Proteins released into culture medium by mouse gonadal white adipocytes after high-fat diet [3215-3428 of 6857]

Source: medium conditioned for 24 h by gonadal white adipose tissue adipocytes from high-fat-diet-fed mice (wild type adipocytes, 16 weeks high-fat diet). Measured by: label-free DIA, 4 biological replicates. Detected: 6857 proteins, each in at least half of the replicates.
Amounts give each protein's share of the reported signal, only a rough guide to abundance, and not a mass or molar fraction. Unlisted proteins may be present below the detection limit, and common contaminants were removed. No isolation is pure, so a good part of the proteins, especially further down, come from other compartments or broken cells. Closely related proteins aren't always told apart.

3215. Tmed3 (Transmembrane emp24 domain-containing protein 3); 22 ppm, usual location: endoplasmic reticulum and Golgi
3216. Cmas (N-acylneuraminate cytidylyltransferase); 22 ppm, usual location: nucleus
3217. Fam83d (Protein FAM83D); 22 ppm, seen in 3 of 4, usual location: cytoplasm and cytoskeleton
3218. Ptpn1 (Tyrosine-protein phosphatase non-receptor type 1); 22 ppm, usual location: endoplasmic reticulum
3219. Epdr1 (Mammalian ependymin-related protein 1); 22 ppm, usual location: lysosome and secreted
3220. Q9D9H8 (Mitochondrial protein C2orf69 homolog); 22 ppm, usual location: mitochondrion
3221. Fbxo44 (F-box only protein 44); 22 ppm
3222. Baiap2 (BAR/IMD domain-containing adapter protein 2); 22 ppm, usual location: cytoplasm and membrane
3223. Dcxr (L-xylulose reductase); 22 ppm, usual location: membrane and apical cell membrane
3224. Chchd5 (Coiled-coil-helix-coiled-coil-helix domain-containing protein 5); 22 ppm, usual location: mitochondrion
3225. Trip11 (Thyroid hormone receptor interactor 11); 21 ppm
3226. Unc93b1 (Protein unc-93 homolog B1); 21 ppm, usual location: endoplasmic reticulum and endosome
3227. Kpna1 (Importin subunit alpha-5); 21 ppm, usual location: cytoplasm and nucleus
3228. Klc4 (Kinesin light chain 4); 21 ppm, usual location: cytoplasm and cytoskeleton
3229. Exosc8 (Exosome complex component RRP43); 21 ppm, usual location: cytoplasm and nucleus
3230. Usp19 (Ubiquitin carboxyl-terminal hydrolase 19); 21 ppm, usual location: endoplasmic reticulum
3231. Ccdc150 (Coiled-coil domain-containing protein 150); 21 ppm
3232. Enpp4 (Bis(5'-adenosyl)-triphosphatase enpp4); 21 ppm, usual location: cell membrane
3233. Paqr9 (Membrane progesterone receptor epsilon); 21 ppm, usual location: cell membrane
3234. Galnt1 (Polypeptide N-acetylgalactosaminyltransferase 1); 21 ppm, usual location: Golgi and secreted
3235. Dcaf11 (DDB1- and CUL4-associated factor 11); 21 ppm
3236. Mbnl2 (Muscleblind-like protein 2); 21 ppm, usual location: nucleus and cytoplasm
3237. Prob1 (Proline rich basic protein 1); 21 ppm
3238. Slmap (Sarcolemmal membrane-associated protein); 21 ppm, usual location: cell membrane and sarcolemma
3239. Clvs2 (Clavesin-2); 21 ppm, usual location: Golgi and early endosome membrane
3240. Rbm17 (Splicing factor 45); 21 ppm, usual location: nucleus
3241. Rae1 (mRNA export factor); 21 ppm, usual location: cytoplasm and nucleus
3242. Tbc1d4 (TBC1 domain family member 4); 21 ppm, usual location: cytoplasm
3243. Ctps1 (CTP synthase 1); 21 ppm, usual location: cytoplasm and cytosol
3244. Dennd4c (DENN domain-containing protein 4C); 21 ppm, usual location: cytoplasmic vesicle membrane and cell membrane
3245. C1qa (Complement C1q subcomponent subunit A); 21 ppm, usual location: secreted and cell surface
3246. Arsb (Arylsulfatase B); 21 ppm, usual location: lysosome and cell surface
3247. Rdh14 (Retinol dehydrogenase 14); 21 ppm
3248. Tmem9b (Transmembrane protein 9B); 21 ppm, usual location: lysosome and early endosome membrane
3249. Ptges (Prostaglandin E synthase); 21 ppm, usual location: membrane and cytoplasm
3250. Aldh3b1 (Aldehyde dehydrogenase family 3 member B1); 21 ppm, usual location: cell membrane
3251. Pla1a (Phospholipase A1 member A); 21 ppm, usual location: secreted
3252. Fdx1 (Adrenodoxin, mitochondrial); 21 ppm, usual location: mitochondrion
3253. Htt (Huntingtin); 21 ppm, usual location: cytoplasm and nucleus
3254. Atxn7l1 (Ataxin 7-like 1); 21 ppm
3255. Abhd10 (Palmitoyl-protein thioesterase ABHD10, mitochondrial); 21 ppm, usual location: mitochondrion
3256. Golga2 (Golgin subfamily A member 2); 21 ppm, usual location: Golgi and endoplasmic reticulum
3257. Tmem135 (Transmembrane protein 135); 21 ppm, usual location: mitochondrion and peroxisome
3258. Ergic3 (Endoplasmic reticulum-Golgi intermediate compartment protein 3); 21 ppm, usual location: endoplasmic reticulum and Golgi
3259. Rras2 (Ras-related protein R-Ras2); 21 ppm, usual location: cell membrane and Golgi
3260. Pak1 (Serine/threonine-protein kinase PAK 1); 21 ppm, usual location: cytoplasm and cell junction
3261. Mat2b (Methionine adenosyltransferase 2 subunit beta); 21 ppm
3262. Stam2 (Signal transducing adapter molecule 2); 21 ppm, usual location: cytoplasm and early endosome membrane
3263. Tmed1 (Transmembrane emp24 domain-containing protein 1); 21 ppm, usual location: cell membrane and endoplasmic reticulum
3264. Enpp3 (Ectonucleotide pyrophosphatase/phosphodiesterase family member 3); 21 ppm, usual location: cell membrane and apical cell membrane
3265. Eng (Endoglin); 21 ppm, usual location: cell membrane
3266. Dnajc5 (DnaJ homolog subfamily C member 5); 21 ppm, usual location: cytoplasm and cytosol
3267. Itpkb (Kinase); 21 ppm
3268. Txndc9 (Thioredoxin domain-containing protein 9); 21 ppm, usual location: cytoplasm and nucleus
3269. Tlr13 (Toll-like receptor 13); 21 ppm, usual location: endosome membrane
3270. Ift25 (Intraflagellar transport protein 25 homolog); 21 ppm, usual location: cell projection and cilium
3271. Ubac2 (Ubiquitin-associated domain-containing protein 2); 21 ppm, usual location: endoplasmic reticulum
3272. Cyp51a1 (Lanosterol 14-alpha demethylase); 21 ppm, usual location: endoplasmic reticulum and microsome membrane
3273. Mlycd (Malonyl-CoA decarboxylase, mitochondrial); 21 ppm, usual location: cytoplasm and mitochondrion
3274. Homez (Homeodomain leucine zipper-encoding gene); 21 ppm
3275. Septin10 (Septin-10); 21 ppm, usual location: cytoplasm and cytoskeleton
3276. Cul3 (Cullin-3); 21 ppm, usual location: nucleus and Golgi
3277. Sntb1 (Beta-1-syntrophin); 21 ppm, usual location: cell membrane and sarcolemma
3278. Msr1 (Macrophage scavenger receptor types I and II); 21 ppm, usual location: membrane
3279. Polr2a (DNA-directed RNA polymerase II subunit RPB1); 21 ppm, usual location: nucleus and cytoplasm
3280. Golph3 (Golgi phosphoprotein 3); 21 ppm, usual location: Golgi and mitochondrion
3281. Atad3a (ATPase family AAA domain-containing protein 3A); 21 ppm, usual location: mitochondrion
3282. Ccdc6 (Coiled-coil domain-containing protein 6); 21 ppm, usual location: cytoplasm and cytoskeleton
3283. Atxn7l2 (Ataxin 7-like 2); 21 ppm, seen in 3 of 4
3284. Srrm2 (Serine/arginine repetitive matrix protein 2); 21 ppm, usual location: nucleus
3285. Pdk4 ([Pyruvate dehydrogenase (acetyl-transferring)] kinase isozyme 4, mitochondrial); 21 ppm, usual location: mitochondrion
3286. Manba (Beta-mannosidase); 21 ppm, usual location: lysosome
3287. Dock11 (Dedicator of cytokinesis protein 11); 21 ppm
3288. Ripk1 (Receptor-interacting serine/threonine-protein kinase 1); 21 ppm, usual location: cytoplasm and cell membrane
3289. Mogs (Mannosyl-oligosaccharide glucosidase); 21 ppm, usual location: endoplasmic reticulum
3290. Golga3 (Golgin subfamily A member 3); 21 ppm, usual location: cytoplasm and Golgi
3291. Cemip2 (Cell surface hyaluronidase); 20 ppm, usual location: cell membrane
3292. Cdkn2aip (CDKN2A-interacting protein); 20 ppm, usual location: nucleus and nucleoplasm
3293. Arap1 (Arf-GAP with Rho-GAP domain, ANK repeat and PH domain-containing protein 1); 20 ppm, usual location: cytoplasm and Golgi
3294. H2-Q1 (Histocompatibility 2, Q region locus 1); 20 ppm
3295. Lama3 (Laminin subunit alpha-3); 20 ppm, usual location: secreted and extracellular space
3296. Rnf2 (E3 ubiquitin-protein ligase RING2); 20 ppm, usual location: nucleus and cytoplasm
3297. Nnt (NAD(P) transhydrogenase, mitochondrial); 20 ppm, usual location: mitochondrion
3298. Rpa1 (Replication protein A 70 kDa DNA-binding subunit); 20 ppm, usual location: nucleus and pml body
3299. Atp6ap1 (V-type proton ATPase subunit S1); 20 ppm, usual location: endoplasmic reticulum and cytoplasmic vesicle
3300. Arl2 (ADP-ribosylation factor-like protein 2); 20 ppm, usual location: mitochondrion and cytoplasm
3301. Ank2 (Ankyrin-2); 20 ppm, usual location: cytoplasm and cytoskeleton
3302. Enpp2 (Autotaxin); 20 ppm, usual location: secreted
3303. Ganc (Neutral alpha-glucosidase C); 20 ppm
3304. Exosc9 (Exosome complex component RRP45); 20 ppm, usual location: cytoplasm and nucleus
3305. Fxn (Frataxin, mitochondrial); 20 ppm, usual location: mitochondrion and cytoplasm
3306. Skic3 (Superkiller complex protein 3); 20 ppm, usual location: cytoplasm and nucleus
3307. Srsf4 (Serine/arginine-rich splicing factor 4); 20 ppm, usual location: nucleus
3308. Cpne2 (Copine-2); 20 ppm, usual location: cytoplasm and nucleus
3309. Pop1 (Processing of 1, ribonuclease P/MRP family, (S. cerevisiae)); 20 ppm
3310. Apoo (MICOS complex subunit Mic26); 20 ppm, usual location: mitochondrion and endoplasmic reticulum
3311. Herc4 (Probable E3 ubiquitin-protein ligase HERC4); 20 ppm, usual location: cytoplasm and cytosol
3312. Prpf40a (Pre-mRNA-processing factor 40 homolog A); 20 ppm, usual location: nucleus
3313. Zfand6 (AN1-type zinc finger protein 6); 20 ppm, usual location: cytoplasm
3314. Bsdc1 (BSD domain-containing protein 1); 20 ppm
3315. Axl (Tyrosine-protein kinase receptor UFO); 20 ppm, usual location: cell membrane
3316. Lgals12 (Galectin-12); 20 ppm, usual location: nucleus
3317. Slc6a13 (Sodium- and chloride-dependent GABA transporter 2); 20 ppm, usual location: cell membrane and basolateral cell membrane
3318. Wdr89 (WD repeat-containing protein 89); 20 ppm
3319. Msi2 (RNA-binding protein Musashi homolog 2); 20 ppm, usual location: cytoplasm
3320. Epn1 (Epsin-1); 20 ppm, usual location: cytoplasm and cell membrane
3321. Psmg1 (Proteasome assembly chaperone 1); 20 ppm, usual location: cytoplasm and endoplasmic reticulum
3322. Ccny (Cyclin-Y); 20 ppm, usual location: cell membrane
3323. Fn3krp (Ketosamine-3-kinase); 20 ppm
3324. Crot (Peroxisomal carnitine O-octanoyltransferase); 20 ppm, usual location: peroxisome
3325. Umps (Uridine 5'-monophosphate synthase); 20 ppm
3326. Rasip1 (Ras-interacting protein 1); 20 ppm, usual location: cytoplasm and perinuclear region
3327. Mocs2 (Molybdopterin synthase catalytic subunit); 20 ppm, usual location: cytoplasm and cytosol
3328. Bst1 (ADP-ribosyl cyclase/cyclic ADP-ribose hydrolase 2); 20 ppm, usual location: cell membrane
3329. Clasp2 (CLIP-associating protein 2); 20 ppm, usual location: cytoplasm and cytoskeleton
3330. Hdgfl3 (Hepatoma-derived growth factor-related protein 3); 20 ppm, usual location: nucleus
3331. Nckap1 (Nck-associated protein 1); 20 ppm, usual location: cell membrane and cell projection
3332. Pals2 (Protein PALS2); 20 ppm, usual location: membrane
3333. Phkb (Phosphorylase b kinase regulatory subunit beta); 20 ppm, usual location: cell membrane
3334. Amfr (E3 ubiquitin-protein ligase AMFR); 20 ppm, usual location: endoplasmic reticulum
3335. Acin1 (Apoptotic chromatin condensation inducer in the nucleus); 20 ppm, usual location: nucleus and nucleoplasm
3336. Brd10 (Bromodomain containing 10); 20 ppm, seen in 3 of 4
3337. Metap1 (Methionine aminopeptidase 1); 20 ppm, usual location: cytoplasm
3338. Skt (Sickle tail protein); 20 ppm, usual location: cytoplasm and cytoskeleton
3339. Hck (Tyrosine-protein kinase HCK); 20 ppm, usual location: cytoplasmic vesicle and secretory vesicle
3340. Tbc1d1 (TBC1 domain family member 1); 20 ppm, usual location: nucleus
3341. Ndufaf3 (NADH dehydrogenase [ubiquinone] 1 alpha subcomplex assembly factor 3); 20 ppm, usual location: nucleus and mitochondrion
3342. Strn (Striatin); 20 ppm, usual location: cytoplasm and membrane
3343. Poldip2 (Polymerase delta-interacting protein 2); 20 ppm, usual location: mitochondrion and nucleus
3344. Uba7 (Ubiquitin-like modifier-activating enzyme 7); 20 ppm, usual location: cytoplasm and nucleus
3345. Irgq (Immunity-related GTPase family Q protein); 20 ppm, usual location: lysosome and cytoplasmic vesicle
3346. Trappc13 (Trafficking protein particle complex subunit 13); 20 ppm
3347. Fcgr3 (Low affinity immunoglobulin gamma Fc region receptor III); 20 ppm, usual location: cell membrane
3348. Vldlr (Very low-density lipoprotein receptor); 20 ppm, usual location: membrane and clathrin-coated pit
3349. Vps51 (Vacuolar protein sorting-associated protein 51 homolog); 20 ppm, usual location: Golgi and recycling endosome
3350. Ltbp3 (Latent-transforming growth factor beta-binding protein 3); 20 ppm, usual location: secreted and extracellular space
3351. Larp4 (La-related protein 4); 20 ppm, usual location: cytoplasm and stress granule
3352. Krt8 (Keratin, type II cytoskeletal 8); 20 ppm, usual location: cytoplasm and nucleus
3353. Lrrc25 (Leucine-rich repeat-containing protein 25); 20 ppm, usual location: membrane and cytoplasm
3354. Bpnt2 (Golgi-resident adenosine 3',5'-bisphosphate 3'-phosphatase); 20 ppm, usual location: Golgi
3355. Ppp4r3a (Serine/threonine-protein phosphatase 4 regulatory subunit 3A); 20 ppm, usual location: cytoplasm and cytoskeleton
3356. Akr1c6 (Estradiol 17 beta-dehydrogenase 5); 20 ppm, seen in 3 of 4
3357. Eif2ak2 (Interferon-induced, double-stranded RNA-activated protein kinase); 20 ppm, usual location: cytoplasm and nucleus
3358. Gabpa (GA-binding protein alpha chain); 20 ppm, usual location: nucleus
3359. Srsf9 (Serine/arginine-rich splicing factor 9); 20 ppm, usual location: nucleus
3360. Paox (Peroxisomal N(1)-acetyl-spermine/spermidine oxidase); 20 ppm, usual location: peroxisome and cytoplasm
3361. Parp4 (Protein mono-ADP-ribosyltransferase PARP4); 20 ppm, usual location: cytoplasm and nucleus
3362. Stxbp5 (Syntaxin-binding protein 5); 20 ppm, usual location: cytoplasm and cell membrane
3363. Akap1 (A-kinase anchor protein 1, mitochondrial); 20 ppm, usual location: mitochondrion and endoplasmic reticulum
3364. Atg12 (Ubiquitin-like protein ATG12); 20 ppm, usual location: cytoplasm and preautophagosomal structure membrane
3365. Galk2 (N-acetylgalactosamine kinase); 20 ppm
3366. Sash1 (SAM and SH3 domain-containing protein 1); 20 ppm, usual location: cytoplasm
3367. Nfs1 (Cysteine desulfurase); 20 ppm, usual location: mitochondrion
3368. Fxr2 (RNA-binding protein FXR2); 20 ppm, usual location: cytoplasm and cytoplasmic ribonucleoprotein granule
3369. Nek9 (Serine/threonine-protein kinase Nek9); 19 ppm, usual location: cytoplasm and nucleus
3370. Eepd1 (Endonuclease/exonuclease/phosphatase family domain-containing protein 1); 19 ppm
3371. Tsc22d2 (TSC22 domain family protein 2); 19 ppm
3372. Mpp7 (MAGUK p55 subfamily member 7); 19 ppm, usual location: membrane and lateral cell membrane
3373. Sltm (SAFB-like transcription modulator); 19 ppm, usual location: nucleus
3374. Eno3 (Beta-enolase); 19 ppm, usual location: cytoplasm
3375. Zdhhc19 (Palmitoyltransferase ZDHHC19); 19 ppm, usual location: Golgi and cytoplasm
3376. Sirt5 (NAD-dependent protein deacylase sirtuin-5, mitochondrial); 19 ppm, usual location: mitochondrion and cytoplasm
3377. Cnnm4 (Metal transporter CNNM4); 19 ppm, usual location: cell membrane
3378. Mreg (Melanoregulin); 19 ppm, usual location: apical cell membrane and melanosome membrane
3379. Zcchc8 (Zinc finger CCHC domain-containing protein 8); 19 ppm, usual location: nucleus and nucleoplasm
3380. Selenom (Selenoprotein M); 19 ppm, usual location: cytoplasm and perinuclear region
3381. Lias (Lipoyl synthase, mitochondrial); 19 ppm, usual location: mitochondrion
3382. Metrnl (Meteorin-like protein); 19 ppm, usual location: secreted
3383. Dpp4 (Dipeptidyl peptidase 4); 19 ppm, usual location: secreted and cell membrane
3384. Slfn5 (Schlafen family member 5); 19 ppm
3385. Cyb5r1 (NADH-cytochrome b5 reductase 1); 19 ppm, usual location: membrane
3386. Itpr1 (Inositol 1,4,5-trisphosphate-gated calcium channel ITPR1); 19 ppm, usual location: endoplasmic reticulum and cytoplasmic vesicle
3387. Cpeb4 (Cytoplasmic polyadenylation element-binding protein 4); 19 ppm, usual location: cytoplasm and cell projection
3388. Kif27 (Kinesin-like protein KIF27); 19 ppm, usual location: cytoplasm and cytoskeleton
3389. Ubl5 (Ubiquitin-like protein 5); 19 ppm, usual location: cytoplasm and nucleus
3390. Cd5l (CD5 antigen-like); 19 ppm, usual location: secreted and cytoplasm
3391. Gmpr (GMP reductase 1); 19 ppm
3392. Commd3 (COMM domain-containing protein 3); 19 ppm, usual location: cytoplasm and nucleus
3393. Slc39a7 (Zinc transporter SLC39A7); 19 ppm, usual location: endoplasmic reticulum and Golgi
3394. Pycr2 (Pyrroline-5-carboxylate reductase 2); 19 ppm, usual location: cytoplasm and mitochondrion
3395. Tmem165 (Putative divalent cation/proton antiporter TMEM165); 19 ppm, usual location: Golgi
3396. Iba57 (Iron-sulfur cluster assembly factor IBA57, mitochondrial); 19 ppm, usual location: mitochondrion
3397. Rabgap1 (Rab GTPase-activating protein 1); 19 ppm, usual location: cytoplasm and cytosol
3398. Nagpa (N-acetylglucosamine-1-phosphodiester alpha-N-acetylglucosaminidase); 19 ppm, usual location: Golgi
3399. Mettl27 (Methyltransferase like 27); 19 ppm
3400. Nt5dc1 (5'-nucleotidase domain-containing protein 1); 19 ppm
3401. Smc3 (Structural maintenance of chromosomes protein 3); 19 ppm, usual location: nucleus and chromosome
3402. Atp9a (Probable phospholipid-transporting ATPase IIA); 19 ppm, usual location: early endosome membrane and recycling endosome membrane
3403. Ltbp4 (Latent-transforming growth factor beta-binding protein 4); 19 ppm, usual location: secreted and extracellular space
3404. Oga (Protein O-GlcNAcase); 19 ppm, usual location: cytoplasm and nucleus
3405. Fcgbpl1 (Mucin-2); 19 ppm, seen in 3 of 4
3406. Acss3 (Acyl-CoA synthetase short-chain family member 3, mitochondrial); 19 ppm, usual location: mitochondrion
3407. Chmp7 (Charged multivesicular body protein 7); 19 ppm, usual location: cytoplasm and nucleus
3408. Ctbs (Di-N-acetylchitobiase); 19 ppm, usual location: lysosome
3409. Fam162a (Protein FAM162A); 19 ppm, usual location: mitochondrion
3410. Poglut1 (Protein O-glucosyltransferase 1); 19 ppm, usual location: endoplasmic reticulum
3411. Itch (E3 ubiquitin-protein ligase Itchy); 19 ppm, usual location: cell membrane and cytoplasm
3412. Kirrel1 (Kin of IRRE-like protein 1); 19 ppm, usual location: cell membrane
3413. Akap8 (A-kinase anchor protein 8); 19 ppm, usual location: nucleus and nucleolus
3414. Ralgapb (Ral GTPase-activating protein subunit beta); 19 ppm
3415. Avl9 (Late secretory pathway protein AVL9 homolog); 19 ppm, usual location: recycling endosome and membrane
3416. Ciao2b (Cytosolic iron-sulfur assembly component 2B); 19 ppm, usual location: nucleus and cytoplasm
3417. Flrt2 (Leucine-rich repeat transmembrane protein FLRT2); 19 ppm, usual location: cell membrane and endoplasmic reticulum
3418. Tcf25 (Ribosome quality control complex subunit TCF25); 19 ppm, usual location: nucleus and cytoplasm
3419. Comtd1 (Catechol O-methyltransferase domain-containing protein 1); 19 ppm, usual location: membrane
3420. Xpo7 (Exportin-7); 19 ppm, usual location: cytoplasm and nucleus
3421. Afg3l2 (Mitochondrial inner membrane m-AAA protease component AFG3L2); 19 ppm, usual location: mitochondrion
3422. Csnk2a2 (Casein kinase II subunit alpha'); 19 ppm, usual location: nucleus and cytoplasm
3423. Nup88 (Nuclear pore complex protein Nup88); 19 ppm, usual location: nucleus and nuclear pore complex
3424. Tmem11 (Transmembrane protein 11, mitochondrial); 19 ppm, usual location: mitochondrion
3425. Gsta4 (Glutathione S-transferase A4); 19 ppm, usual location: cytoplasm
3426. Ppp2r5d (Serine/threonine-protein phosphatase 2A 56 kDa regulatory subunit); 19 ppm
3427. Ube2e2 (Ubiquitin-conjugating enzyme E2 E2); 19 ppm
3428. Or51e1 (Olfactory receptor); 19 ppm